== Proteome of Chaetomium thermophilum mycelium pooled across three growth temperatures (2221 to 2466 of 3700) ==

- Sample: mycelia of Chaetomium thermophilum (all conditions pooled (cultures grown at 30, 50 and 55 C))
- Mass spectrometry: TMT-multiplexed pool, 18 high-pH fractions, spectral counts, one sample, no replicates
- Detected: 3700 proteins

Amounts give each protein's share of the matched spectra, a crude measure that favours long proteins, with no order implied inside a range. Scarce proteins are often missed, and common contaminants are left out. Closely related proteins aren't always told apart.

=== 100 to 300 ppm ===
- COQ3 Ubiquinone biosynthesis O-methyltransferase, mitochondrial
- CTHT_0000340 Clr5 domain-containing protein
- CTHT_0001110 DnaJ homologue subfamily C member 28 conserved domain-containing protein
- CTHT_0001180 GTP-binding protein RHO3
- CTHT_0001200 COP9 signalosome complex subunit 2
- CTHT_0001410 37S ribosomal protein S25, mitochondrial
- CTHT_0001440 propanoyl-CoA C-acyltransferase
- CTHT_0001720 Putative antiviral protein
- CTHT_0001950 Putative calcium ion binding protein
- CTHT_0002050 RRM domain-containing protein
- CTHT_0002370 Vacuolar protein sorting-associated protein 29
- CTHT_0002520 NFACT RNA-binding domain-containing protein
- CTHT_0003040 Uncharacterized protein
- CTHT_0003850 Copper transport protein
- CTHT_0004290 Uncharacterized protein
- CTHT_0004550 Short-chain dehydrogenase/reductase-like protein
- CTHT_0004700 UDENN domain-containing protein
- CTHT_0004920 Peroxisomal membrane protein PEX14
- CTHT_0004940 SPX domain-containing protein
- CTHT_0005290 peptidylprolyl isomerase
- CTHT_0005400 Putative flocculation suppression protein
- CTHT_0005930 Mannosyl-oligosaccharide glucosidase
- CTHT_0006330 Putative pre-mRNA splicing protein
- CTHT_0006600 ATP-dependent RNA helicase
- CTHT_0006870 Putative signal recognition particle protein
- CTHT_0007890 sphinganine-1-phosphate aldolase
- CTHT_0007960 Protein PAL1
- CTHT_0008270 Glutamate synthase
- CTHT_0008280 SPX domain-containing protein
- CTHT_0008400 Methyltransferase type 11 domain-containing protein
- CTHT_0009270 DNA-directed RNA polymerase subunit
- CTHT_0009320 C2H2-type domain-containing protein
- CTHT_0010590 SH3 domain-containing protein
- CTHT_0010980 Putative motor protein
- CTHT_0011060 DUF427 domain-containing protein
- CTHT_0011670 Sm domain-containing protein
- CTHT_0012290 Complex 1 LYR protein domain-containing protein
- CTHT_0012300 LYR family protein
- CTHT_0012320 Uncharacterized protein
- CTHT_0012380 Putative ferrous iron binding protein
- CTHT_0012930 D-lactate dehydrogenase (cytochrome)
- CTHT_0013070 SURF1-like protein
- CTHT_0013080 UBX domain-containing protein 2
- CTHT_0013400 Cytochrome c oxidase assembly protein
- CTHT_0013570 Putative RNA-binding protein
- CTHT_0013690 HPt domain-containing protein
- CTHT_0013990 DUF8035 domain-containing protein
- CTHT_0014170 Uncharacterized protein
- CTHT_0014340 Pantothenate kinase-like protein
- CTHT_0014400 Cytochrome b mRNA-processing protein 4
- CTHT_0014610 Raptor N-terminal CASPase-like domain-containing protein
- CTHT_0014780 Putative mitochondrial 40s ribosomal protein
- CTHT_0015580 Dedicator of cytokinesis protein 1
- CTHT_0016020 Putative calcineurin-binding protein
- CTHT_0016050 DNA-directed RNA polymerase II subunit RPB3
- CTHT_0016290 DUF155 domain-containing protein
- CTHT_0017190 AMMECR1 domain-containing protein
- CTHT_0017290 RNA polymerase II-associated protein RBA50
- CTHT_0017310 Hpc2-related domain-containing protein
- CTHT_0017780 chitinase
- CTHT_0018190 NmrA-like domain-containing protein
- CTHT_0018930 Carboxypeptidase M14A
- CTHT_0019110 Programmed cell death protein 2 C-terminal domain-containing protein
- CTHT_0019190 Asparaginase-like protein
- CTHT_0019960 NmrA-like domain-containing protein
- CTHT_0020080 Thymocyte nuclear protein 1
- CTHT_0020090 U3 snoRNP protein
- CTHT_0020780 Actin-related protein 2/3 complex subunit 3
- CTHT_0020880 Hemerythrin-like domain-containing protein
- CTHT_0021050 Acyltransferase MbtK/IucB-like conserved domain-containing protein
- CTHT_0022040 Signal recognition particle receptor subunit beta
- CTHT_0022300 Sidoreflexin
- CTHT_0022420 Glutamate 5-kinase-like protein
- CTHT_0023170 Uncharacterized protein
- CTHT_0024130 NAD-independent histone deacetylase-like protein
- CTHT_0024250 Deacetylase-like protein
- CTHT_0024310 GTP-binding protein
- CTHT_0024520 Dephospho-CoA kinase-like protein
- CTHT_0024640 U3 small nucleolar RNA-associated protein 10
- CTHT_0024860 Protein AF-9 homolog
- CTHT_0024880 Pre-mRNA-splicing factor SYF2
- CTHT_0025660 Large ribosomal subunit protein mL43
- CTHT_0025800 poly(A)-specific ribonuclease
- CTHT_0025920 Uncharacterized protein
- CTHT_0025950 Uncharacterized protein
- CTHT_0026400 NADH-ubiquinone oxidoreductase-like protein
- CTHT_0026570 Putative vacuolar-protein sorting-associated protein
- CTHT_0027090 Transcriptional regulatory protein
- CTHT_0027490 Exosome complex component RRP45
- CTHT_0027500 Putative ADP-ribosylation factor
- CTHT_0027590 Histone demethylase (H3-trimethyl-K4 specific)-like protein
- CTHT_0027650 Succinate dehydrogenase cytochrome-like protein
- CTHT_0028110 Serine/threonine-protein kinase BUR1
- CTHT_0028150 Cytokinesis protein sepa-like protein
- CTHT_0028510 Signal peptidase subunit 3
- CTHT_0028520 High-temperature-induced dauer-formation protein
- CTHT_0029340 Transcription initiation factor IIF subunit alpha-like protein
- CTHT_0029560 Phosphatase-like protein
- CTHT_0029700 Zinc finger domain-containing protein
- CTHT_0029820 Rab GTPase activator-like protein
- CTHT_0030380 V-type proton ATPase subunit F
- CTHT_0030620 Uncharacterized protein
- CTHT_0030960 Mucoidy inhibitor-like protein
- CTHT_0031030 Xylanolytic transcriptional activator regulatory domain-containing protein
- CTHT_0031400 non-specific serine/threonine protein kinase
- CTHT_0031730 Enoyl reductase (ER) domain-containing protein
- CTHT_0032000 DNA mismatch repair protein HSM3 N-terminal domain-containing protein
- CTHT_0032450 Uncharacterized protein
- CTHT_0032510 ATP-dependent DNA helicase II subunit 1
- CTHT_0032660 Uncharacterized protein
- CTHT_0032730 Uncharacterized protein
- CTHT_0032830 Aromatic-L-amino-acid decarboxylase-like protein
- CTHT_0032870 ATP-dependent RNA helicase SUV3, mitochondrial
- CTHT_0033090 Peroxin-7
- CTHT_0033500 Xylanolytic transcriptional activator regulatory domain-containing protein
- CTHT_0033670 DUF676 domain-containing protein
- CTHT_0033870 Uncharacterized protein
- CTHT_0033930 DNA-directed RNA polymerases I, II, and III subunit RPABC3
- CTHT_0033960 Mannan polymerase II complex ANP1 subunit-like protein
- CTHT_0034280 Uncharacterized protein
- CTHT_0034460 Carbamoyl phosphate synthase arginine-specific small chain
- CTHT_0034680 U2 small nuclear ribonucleoprotein A'
- CTHT_0035570 ATPase synthesis protein 25
- CTHT_0035620 Kinase
- CTHT_0035990 Trafficking protein particle complex subunit 12
- CTHT_0036300 5'-deoxynucleotidase
- CTHT_0036840 Uncharacterized protein
- CTHT_0037090 Sensitive to high expression protein 9, mitochondrial
- CTHT_0037470 Magnesium-dependent phosphatase-like protein
- CTHT_0037860 Kelch repeat-containing protein
- CTHT_0037870 Uncharacterized protein
- CTHT_0038000 Homoserine o-acetyltransferase-like protein
- CTHT_0038150 B30.2/SPRY domain-containing protein
- CTHT_0038560 histidinol-phosphate transaminase
- CTHT_0038570 Carbohydrate esterase family 16 protein
- CTHT_0039100 UDENN domain-containing protein
- CTHT_0039360 uridine/cytidine kinase
- CTHT_0039510 UBL3-like ubiquitin domain-containing protein
- CTHT_0039540 Putative ABC transporter protein
- CTHT_0039840 Bola-like protein
- CTHT_0039860 Uncharacterized protein
- CTHT_0040070 Uncharacterized protein
- CTHT_0040150 Nudix hydrolase domain-containing protein
- CTHT_0040210 Major facilitator superfamily (MFS) profile domain-containing protein
- CTHT_0040760 Uncharacterized protein
- CTHT_0041140 G-patch domain-containing protein
- CTHT_0041180 Phosphotransferase
- CTHT_0041350 BSD domain-containing protein
- CTHT_0041530 Peptidase A1 domain-containing protein
- CTHT_0042420 Uncharacterized protein
- CTHT_0042720 Putative tata-box binding protein
- CTHT_0042910 Tubulin-tyrosine ligase-like protein
- CTHT_0043240 Calmodulin
- CTHT_0043600 EngB-type G domain-containing protein
- CTHT_0044160 ARF GTPase activator-like protein
- CTHT_0044410 JmjC domain-containing protein
- CTHT_0044490 Uncharacterized protein
- CTHT_0045100 Complex subunit mu-like protein
- CTHT_0045520 Cytochrome c oxidase assembly-like protein
- CTHT_0045700 Nitrilase-like protein
- CTHT_0046100 Putative poly(A) binding protein
- CTHT_0046410 Cyclin-D1-binding protein 1-like N-terminal domain-containing protein
- CTHT_0046470 40S ribosomal protein S28-like protein
- CTHT_0047000 Tyrosinase copper-binding domain-containing protein
- CTHT_0047620 Putative FAD binding protein
- CTHT_0047790 Translin-like protein
- CTHT_0048300 H/ACA ribonucleoprotein complex subunit
- CTHT_0048940 Uncharacterized protein
- CTHT_0049100 rRNA adenine N(6)-methyltransferase
- CTHT_0049930 Conserved oligomeric Golgi complex subunit 5
- CTHT_0050020 Altered inheritance of mitochondria protein 24, mitochondrial
- CTHT_0050060 Peptide hydrolase
- CTHT_0050260 Peptidase A1 domain-containing protein
- CTHT_0050310 histone acetyltransferase
- CTHT_0050930 Carboxymuconolactone decarboxylase-like domain-containing protein
- CTHT_0051150 Uncharacterized protein
- CTHT_0051170 Putative phosphoinositide binding protein
- CTHT_0051310 Altered inheritance of mitochondria protein 24, mitochondrial
- CTHT_0051360 Geranylgeranyl pyrophosphate synthetase (GGPP synthetase)-like protein
- CTHT_0051480 HTH APSES-type domain-containing protein
- CTHT_0052250 Uncharacterized protein
- CTHT_0052740 Riboflavin synthase
- CTHT_0053840 WW domain-containing protein
- CTHT_0053900 C2H2-type domain-containing protein
- CTHT_0054050 U2 small nuclear ribonucleoprotein B'-like protein
- CTHT_0054680 Autophagy-related protein 6
- CTHT_0054880 WD40 repeat-containing protein
- CTHT_0055500 Amidohydrolase 3 domain-containing protein
- CTHT_0056530 DUF7707 domain-containing protein
- CTHT_0056750 Serine aminopeptidase S33 domain-containing protein
- CTHT_0057140 Coatomer subunit zeta
- CTHT_0057610 Uncharacterized protein
- CTHT_0058210 Peptidyl-prolyl cis-trans isomerase
- CTHT_0058290 Uncharacterized protein
- CTHT_0059220 DUF1776-domain-containing protein
- CTHT_0059970 Trafficking protein particle complex II-specific subunit 65 IgD3 domain-containing protein
- CTHT_0060210 Large ribosomal subunit protein mL54
- CTHT_0060870 Cysteine synthase 2
- CTHT_0060920 Protein phosphatase
- CTHT_0061170 GOLD domain-containing protein
- CTHT_0061780 Gamma-glutamyltransferase-like protein
- CTHT_0061830 non-specific serine/threonine protein kinase
- CTHT_0062380 Putative ribosomal protein
- CTHT_0062660 C3H1-type domain-containing protein
- CTHT_0062720 Uncharacterized protein
- CTHT_0063430 Cytochrome b-c1 complex subunit 8
- CTHT_0063780 Arrestin-like N-terminal domain-containing protein
- CTHT_0063890 Low molecular weight phosphotyrosine protein phosphatase-like protein
- CTHT_0064720 Phosphatidate cytidylyltransferase
- CTHT_0064790 Siroheme synthase
- CTHT_0065250 Mmc1 C-terminal domain-containing protein
- CTHT_0065380 NDT80 domain-containing protein
- CTHT_0065480 mevalonate kinase
- CTHT_0065550 Ubiquitin thiolesterase-like protein
- CTHT_0065840 Amidophosphoribosyltransferase-like protein
- CTHT_0066190 ZW10 C-terminal helical domain-containing protein
- CTHT_0066200 60S ribosomal protein L36
- CTHT_0066560 Uncharacterized protein
- CTHT_0066800 Uncharacterized protein
- CTHT_0067020 ER membrane protein SH3
- CTHT_0067230 Uncharacterized protein
- CTHT_0067640 FAD-binding FR-type domain-containing protein
- CTHT_0068650 Serum paraoxonase/arylesterase-like protein
- CTHT_0068920 lytic cellulose monooxygenase (C4-dehydrogenating)
- CTHT_0069040 FAD-binding PCMH-type domain-containing protein
- CTHT_0069120 Carbonic anhydrase
- CTHT_0069620 Putative sequence-specific DNA binding protein
- CTHT_0069650 DNA polymerase alpha subunit B
- CTHT_0070160 J domain-containing protein
- CTHT_0070490 Voltage-gated chloride channel-like protein
- CTHT_0070950 non-specific serine/threonine protein kinase
- CTHT_0071070 SRP9 domain-containing protein
- CTHT_0071390 Superoxide dismutase 1 copper chaperone
- CTHT_0071570 Pentatricopeptide repeat-containing protein
- CTHT_0072470 Alpha-1,2-mannosyltransferase-like protein
- CTHT_0072720 Putative ribosome assembly protein
- CTHT_0073930 Uncharacterized protein
- CTHT_0073970 Monooxygenase-like protein
- CTHT_0074180 Nudix hydrolase domain-containing protein
- CTHT_0074220 N-acetyltransferase domain-containing protein
- CTHT_0074540 Small nuclear ribonucleoprotein G
- GET1 Protein GET1
- KGD4 Alpha-ketoglutarate dehydrogenase subunit 4, mitochondrial
- LSM8 LSM2-LSM8 complex subunit LSM8
- MRI1 Methylthioribose-1-phosphate isomerase
- NUP53 Nucleoporin NUP53